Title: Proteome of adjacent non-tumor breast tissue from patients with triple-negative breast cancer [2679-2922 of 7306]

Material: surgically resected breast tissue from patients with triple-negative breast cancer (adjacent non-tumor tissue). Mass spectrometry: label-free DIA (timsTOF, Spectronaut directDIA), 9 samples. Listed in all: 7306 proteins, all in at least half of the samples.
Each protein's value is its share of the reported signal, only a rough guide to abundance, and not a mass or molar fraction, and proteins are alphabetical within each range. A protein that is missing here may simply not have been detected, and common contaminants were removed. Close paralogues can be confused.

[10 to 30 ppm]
IGL c1442_light_IGKV1-12_IGKJ4 (A0A5C2FX62); IGL c1671_light_IGLV1-51_IGLJ3 (A0A5C2FXG1); IGL c2694_light_IGKV3-20_IGKJ5 (A0A5C2G145); IGL c3381_light_IGKV3-20_IGKJ1 (A0A5C2G283); IGL c1073_light_IGKV1-5_IGKJ2 (A0A5C2G445); IGH c277_heavy__IGHV3-49_IGHD3-22_IGHJ4 (A0A5C2G6J2); IGL c418_light_IGLV1-51_IGLJ3 (A0A5C2G7J5); IGL c4207_light_IGKV1-5_IGKJ3 (A0A5C2G929); IG c376_heavy_IGHV3-21_IGHD3-9_IGHJ4 (A0A5C2GF74); IGH + IGL c39_light_IGKV2D-40_IGKJ2 (A0A5C2GF98); IG c387_heavy_IGHV3-30_IGHD5-18_IGHJ4 (A0A5C2GFM6); IG c818_light_IGKV1D-33_IGKJ4 (A0A5C2GIJ0); IG c650_light_IGKV4-1_IGKJ1 (A0A5C2GJM6).
IG c488_heavy_IGHV3-49_IGHD3-10_IGHJ6 (A0A5C2GJP1); IG c86_heavy_IGHV5-51_IGHD3-16_IGHJ6 (A0A5C2GL86); IG c606_light_IGKV3-20_IGKJ4 (A0A5C2GLP0); IG c481_light_IGKV1D-8_IGKJ1 (A0A5C2GMT2); IG c111_light_IGKV3-11_IGKJ2 (A0A5C2GRW8); IG c989_heavy_IGHV3-13_IGHD6-6_IGHJ2 (A0A5C2GT38); IG c804_light_IGKV3-15_IGKJ3 (A0A5C2GTK4); IG c1442_light_IGLV2-14_IGLJ3 (A0A5C2GXG0); IGH c844_heavy_IGHV5-51_IGHD3-22_IGHJ4 (A0A7S5C0F4); IGH c2377_heavy_IGHV3-74_IGHD3-9_IGHJ3 (A0A7S5C1Y1); IGH c2812_heavy_IGHV3-48_IGHD1-26_IGHJ4 (A0A7S5C2R3); IGH c3743_heavy_IGHV4-31_IGHD1-14_IGHJ4 (A0A7S5C3X5); IGH c796_heavy_IGHV3-48_IGHD1-14_IGHJ4 (A0A7S5ETN5).
Variable immnoglobulin anti-estradiol heavy chain (A2NZ55); Fructose-bisphosphate aldolase (A8K430); Protein diaphanous homolog 2 (A8K5F7); ATP-binding cassette sub-family D member 3 (ABCD3) [P28288]; Phosphatidylserine lipase ABHD16A (ABHD16A) [O95870]; Cytosolic acyl coenzyme A thioester hydrolase (ACOT7) [O00154]; Actin-like protein (ACT) [Q562Z4]; Beta-actin-like protein 2 (ACTBL2) [Q562R1]; Acylphosphatase-2 (ACYP2) [P14621]; Adenosine deaminase (ADA) [A0A8Q3SIA9]; Adhesion G protein-coupled receptor E5 (ADGRE5) [P48960]; Adiponectin (ADIPOQ) [Q15848]; Adipose-secreted signaling protein (ADISSP) [Q9GZN8].
Protein argonaute-1 (AGO1) [Q9UL18]; Ferroptosis suppressor protein 1 (AIFM2) [Q9BRQ8]; Polyunsaturated fatty acid 5-lipoxygenase (ALOX5) [P09917]; Angiogenin (ANG) [P03950]; AP-3 complex subunit delta-1 (AP3D1) [O14617]; Methylthioribulose-1-phosphate dehydratase (APIP) [Q96GX9]; Apolipoprotein L2 (APOL2) [Q9BQE5]; Rho guanine nucleotide exchange factor 37 (ARHGEF37) [A1IGU5]; Actin-related protein 2/3 complex subunit 1B (ARPC1B) [O15143]; Ubiquitin-like modifier-activating enzyme ATG7 (ATG7) [O95352]; Serine-protein kinase ATM (ATM) [Q13315]; Plasma membrane calcium-transporting ATPase 1 (ATP2B1) [P20020]; V-type proton ATPase subunit F (ATP6V1F) [Q16864].
Ataxin-10 (ATXN10) [Q9UBB4]; BPTF-associated chromatin complex component 1 (BACC1) [Q8IXM2]; BAG family molecular chaperone regulator 5 (BAG5) [Q9UL15]; Betaine--homocysteine S-methyltransferase 1 (BHMT) [Q93088]; Vesicle transport protein SEC20 (BNIP1) [Q12981]; Lys-63-specific deubiquitinase BRCC36 (BRCC3) [P46736]; Butyrophilin subfamily 3 member A3 (BTN3A3) [O00478]; Chromosome 11 open reading frame 54, isoform CRA_b (C11orf54) [A0A024R3B0]; Protein C19orf12 (C19orf12) [Q9NSK7]; Calcium-binding protein 39-like (CAB39L) [Q9H9S4]; Caspase-1 (CASP1) [P29466]; Caspase-6 (CASP6) [P55212]; Chromobox protein homolog 3 (CBX3) [Q13185].
PAT complex subunit CCDC47 (CCDC47) [Q96A33]; CD63 antigen (CD63) [P08962]; Cell division cycle 5-like protein (CDC5L) [Q99459]; Cyclin-dependent kinase 4 inhibitor C (CDKN2C) [P42773]; Chitinase-3-like protein 1 (CHI3L1) [P36222]; ATP-dependent Clp protease proteolytic subunit, mitochondrial (CLPP) [Q16740]; COX assembly mitochondrial protein homolog (CMC1) [Q7Z7K0]; COMM domain-containing protein 2 (COMMD2) [Q86X83]; COMM domain-containing protein 3 (COMMD3) [H0Y4E5]; Polycomb complex protein BMI-1 (COMMD3-BMI1) [R4GMX3]; COMM domain-containing protein 5 (COMMD5) [Q9GZQ3]; Cartilage oligomeric matrix protein (COMP) [P49747]; C-reactive protein (CRP) [P02741].
Casein kinase II subunit alpha (CSNK2A1) [P68400]; Cleavage stimulation factor subunit 2 (CSTF2) [P33240]; Cleavage stimulation factor subunit 3 (CSTF3) [Q12996]; Collagen triple helix repeat-containing protein 1 (CTHRC1) [Q96CG8]; Pro-cathepsin H (CTSH) [P09668]; Cullin-2 (CUL2) [Q13617]; Cytohesin-2 (CYTH2) [Q99418]; D-2-hydroxyglutarate dehydrogenase, mitochondrial (D2HGDH) [Q8N465]; Deoxycytidylate deaminase (DCTD) [P32321]; ATP-dependent RNA helicase DDX18 (DDX18) [Q9NVP1]; Nucleolar RNA helicase 2 (DDX21) [Q9NR30]; Delta(24)-sterol reductase (DHCR24) [Q15392]; Dehydrogenase/reductase SDR family member 4 (DHRS4) [Q9BTZ2].
H/ACA ribonucleoprotein complex subunit DKC1 (DKC1) [O60832]; 5-hydroxymethyl-dUMP N-hydrolase (DNPH1) [O43598]; Dedicator of cytokinesis 1 (DOCK1) [A0A096LNH6]; Dr1-associated corepressor (DRAP1) [Q14919]; Developmentally-regulated GTP-binding protein 2 (DRG2) [P55039]; Thymidylate kinase (DTYMK) [P23919]; Eukaryotic translation initiation factor 3 subunit M (EIF3M) [Q7L2H7]; Elongin-C (ELOC) [Q15369]; Endoglin (ENG) [P17813]; Erythrocyte membrane protein band 4.1 like 3 (EPB41L3) [A8K968]; ERI1 exoribonuclease 3 (ERI3) [O43414]; Endoplasmic reticulum lectin 1 (ERLEC1) [Q96DZ1]; Ena/VASP-like protein (EVL) [Q9UI08].
Exocyst complex component 6B (EXOC6B) [Q9Y2D4]; Exocyst complex component 7 (EXOC7) [Q9UPT5]; Family with sequence similarity 120 member A (FAM120A) [A0A8V8TNY3]; FERM, ARHGEF and pleckstrin domain-containing protein 1 (FARP1) [Q9Y4F1]; Formin like 2 (FMNL2) [A0ABJ7H3E2]; UDP-glucose 4-epimerase (GALE) [Q14376]; GTPase-activating protein and VPS9 domain-containing protein 1 (GAPVD1) [F8W9S7]; Glutamate--cysteine ligase regulatory subunit (GCLM) [P48507]; Growth hormone-inducible transmembrane protein (GHITM) [Q9H3K2]; Glutaredoxin-related protein 5, mitochondrial (GLRX5) [Q86SX6]; GDP-mannose 4,6 dehydratase (GMDS) [O60547]; Glutathione S-transferase A1 (GSTA1/GSTA2) [P08263]; Hepatocyte growth factor-regulated tyrosine kinase substrate (HGS) [A0A7I2V2D8].
Hexokinase-2 (HK2) [P52789]; GTPase HRas (HRAS) [P01112]; Hsp70-binding protein 1 (HSPBP1) [Q9NZL4]; Inverted formin-2 (INF2) [Q27J81]; Immunity-related GTPase family Q protein (IRGQ) [Q8WZA9]; Ubiquitin-like protein ISG15 (ISG15) [P05161]; Ragulator complex protein LAMTOR4 (LAMTOR4) [Q0VGL1]; Lipopolysaccharide-responsive and beige-like anchor protein (LRBA) [A0A494C1L5]; U6 snRNA-associated Sm-like protein LSm6 (LSM6) [P62312]; Luc7-like protein (LUC7L2) [A0A0A6YYJ8]; Mannosyl-oligosaccharide 1,2-alpha-mannosidase IA (MAN1A1) [P33908]; Dual specificity mitogen-activated protein kinase kinase 1 (MAP2K1) [Q02750]; non-specific serine/threonine protein kinase (MAP4K4) [G5E948].
Mesoderm-specific transcript homolog protein (MEST) [Q5EB52]; Methyltransferase-like 26 (METTL26) [Q96S19]; Matrix metalloproteinase-14 (MMP14) [P50281]; Mannose-6-phosphate isomerase (MPI) [P34949]; Large ribosomal subunit protein mL49 (MRPL49) [Q13405]; Mitochondrial amidoxime reducing component 2 (MTARC2) [Q969Z3]; Mitochondrial carrier homolog 1 (MTCH1) [Q9NZJ7]; Maturin (MTURN) [Q8N3F0]; Alpha-N-acetylglucosaminidase (NAGLU) [P54802]; Nicotinate phosphoribosyltransferase (NAPRT) [Q6XQN6]; SH2/SH3 adapter protein NCK1 (NCK1) [P16333]; NADH dehydrogenase [ubiquinone] 1 alpha subcomplex subunit 6 (NDUFA6) [P56556]; NADH dehydrogenase [ubiquinone] 1 alpha subcomplex assembly factor 3 (NDUFAF3) [Q9BU61].
NADH dehydrogenase [ubiquinone] 1 beta subcomplex subunit 7 (NDUFB7) [P17568]; NADH dehydrogenase [ubiquinone] 1 subunit C2 (NDUFC2) [O95298]; Neogenin (NEO1) [Q92859]; NFU1 iron-sulfur cluster scaffold homolog, mitochondrial (NFU1) [Q9UMS0]; H/ACA ribonucleoprotein complex subunit 2 (NHP2) [Q9NX24]; Nischarin (NISCH) [Q9Y2I1]; GTPase NRas (NRAS) [P01111]; U8 snoRNA-decapping enzyme (NUDT16) [Q96DE0]; Bis(5'-nucleosyl)-tetraphosphatase [asymmetrical] (NUDT2) [P50583]; Cleavage and polyadenylation specificity factor subunit 5 (NUDT21) [O43809]; Nuclear pore complex protein Nup133 (NUP133) [Q8WUM0]; Nuclear pore complex protein Nup155 (NUP155) [O75694]; Optic atrophy 3 protein (OPA3) [Q9H6K4].
Oxysterol-binding protein-related protein 8 (OSBPL8) [Q9BZF1]; Oxysterol-binding protein-related protein 9 (OSBPL9) [Q96SU4]; Succinyl-CoA:3-ketoacid coenzyme A transferase 1, mitochondrial (OXCT1) [P55809]; Coronin (PAM16) [A0A0A6YYL4]; Proliferating cell nuclear antigen (PCNA) [P12004]; Retinal rod rhodopsin-sensitive cGMP 3',5'-cyclic phosphodiesterase subunit delta (PDE6D) [O43924]; Dihydrolipoamide acetyltransferase component of pyruvate dehydrogenase complex (PDHX) [A0A8C8MSB2]; Prefoldin subunit 4 (PFDN4) [Q9NQP4]; Pirin (PIR) [O00625]; Pyruvate kinase PKLR (PKLR) [P30613]; Peptidyl-prolyl cis-trans isomerase H (PPIH) [O43447]; Peptidyl-prolyl cis-trans isomerase-like 1 (PPIL1) [Q9Y3C6]; Serine/threonine-protein phosphatase 4 catalytic subunit (PPP4C) [P60510].
Proteoglycan 4 (PRG4) [Q92954]; cGMP-dependent protein kinase 1 (PRKG1) [Q13976]; Phosphoserine aminotransferase (PSAT1) [Q9Y617]; Proteasome subunit beta type-10 (PSMB10) [P40306]; Tyrosine-protein phosphatase non-receptor type 23 (PTPN23) [Q9H3S7]; Transcriptional regulator protein Pur-beta (PURB) [Q96QR8]; Ras-related protein Rab-34 (RAB34) [Q9BZG1]; Rac family small GTPase 2 (RAC2) [B1AH77]; Double-strand-break repair protein rad21 homolog (RAD21) [O60216]; Ras-related protein Ral-A (RALA) [P11233]; Rap1 GTPase-GDP dissociation stimulator 1 (RAP1GDS1) [P52306]; Regulator of G-protein signaling 3 (RGS3) [P49796]; GTP-binding protein Rit1 (RIT1) [Q92963].
Rho-associated protein kinase 1 (ROCK1) [Q13464]; Regulation of nuclear pre-mRNA domain-containing protein 1B (RPRD1B) [Q9NQG5]; RUN and FYVE domain-containing protein 1 (RUFY1) [Q96T51]; small monomeric GTPase (SAR1B) [D6R9R5]; SAP domain-containing ribonucleoprotein (SARNP) [P82979]; SEC14-like protein 2 (SEC14L2) [O76054]; Translocation protein SEC63 homolog (SEC63) [Q9UGP8]; Selenoprotein M (SELENOM) [Q8WWX9]; Histone-lysine N-methyltransferase SETD7 (SETD7) [Q8WTS6]; Delta-sarcoglycan (SGCD) [Q92629]; Superkiller complex protein 3 (SKIC3) [Q6PGP7]; Proton-coupled zinc antiporter SLC30A1 (SLC30A1) [Q9Y6M5]; Solute carrier family 66 member 3 (SLC66A3) [Q8N755].
Sarcolemmal membrane-associated protein (SLMAP) [Q14BN4]; Mothers against decapentaplegic homolog 3 (SMAD3) [P84022]; U1 small nuclear ribonucleoprotein 70 kDa (SNRNP70) [P08621]; Sorting nexin-18 (SNX18) [Q96RF0]; Sorting nexin-27 (SNX27) [Q96L92]; Sorbin and SH3 domain containing 1 (SORBS1) [A0A0U1RQI5]; Sortilin (SORT1) [Q99523]; SPRY domain-containing protein 4 (SPRYD4) [Q8WW59]; Signal transducing adapter molecule 1 (STAM) [Q92783]; non-specific serine/threonine protein kinase (STK24) [B4DR80]; Syntaxin-8 (STX8) [Q9UNK0]; Protein SGT1 homolog (SUGT1) [Q9Y2Z0]; Inactive C-alpha-formylglycine-generating enzyme 2 (SUMF2) [Q8NBJ7].
FACT complex subunit SPT16 (SUPT16H) [Q9Y5B9]; Transforming acidic coiled-coil-containing protein 1 (TACC1) [O75410]; TBC1 domain family member 9B (TBC1D9B) [Q66K14]; Thymocyte nuclear protein 1 (THYN1) [Q9P016]; Mitochondrial import inner membrane translocase subunit TIM44 (TIMM44) [O43615]; Mitochondrial import inner membrane translocase subunit Tim9 (TIMM9) [Q9Y5J7]; Metalloproteinase inhibitor 3 (TIMP3) [P35625]; Transmembrane 9 superfamily member 3 (TM9SF3) [Q9HD45]; Transmembrane emp24 domain-containing protein 1 (TMED1) [Q13445]; Mechanosensitive cation channel TMEM63A (TMEM63A) [O94886]; DNA topoisomerase 2-beta (TOP2B) [Q02880]; Transformer-2 protein homolog alpha (TRA2A) [Q13595]; Translocating chain-associated membrane protein 1 (TRAM1) [Q15629].
E3 ubiquitin-protein ligase TRIM21 (TRIM21) [P19474]; Cdc42-interacting protein 4 (TRIP10) [Q15642]; CCA tRNA nucleotidyltransferase 1, mitochondrial (TRNT1) [Q96Q11]; Ubiquitin-associated domain-containing protein 1 (UBAC1) [Q9BSL1]; Ubiquitin-conjugating enzyme E2 L3 (UBE2L3) [P68036]; Ubiquitin conjugation factor E4 A (UBE4A) [Q14139]; Ubiquilin-2 (UBQLN2) [Q9UHD9]; UBX domain-containing protein 1 (UBXN1) [Q04323]; Ubiquitin-fold modifier-conjugating enzyme 1 (UFC1) [Q9Y3C8]; Uridine 5'-monophosphate synthase (UMPS) [P11172]; Protein unc-119 homolog B (UNC119B) [A6NIH7]; Regulator of nonsense transcripts 1 (UPF1) [Q92900]; Ubiquitin carboxyl-terminal hydrolase 13 (USP13) [Q92995].
Vacuolar protein sorting-associated protein 16 homolog (VPS16) [Q9H269]; VPS35 endosomal protein-sorting factor-like (VPS35L) [Q7Z3J2]; Vacuolar protein sorting-associated protein 45 (VPS45) [Q9NRW7]; V-set and immunoglobulin domain-containing protein 4 (VSIG4) [Q9Y279]; WASH complex subunit 5 (WASHC5) [Q12768]; WW domain-binding protein 2 (WBP2) [Q969T9]; Exportin-T (XPOT) [O43592]; Y-box-binding protein 1 (YBX1) [P67809]; Ubiquitin thioesterase OTU1 (YOD1) [Q5VVQ6]; CAAX prenyl protease 1 homolog (ZMPSTE24) [O75844].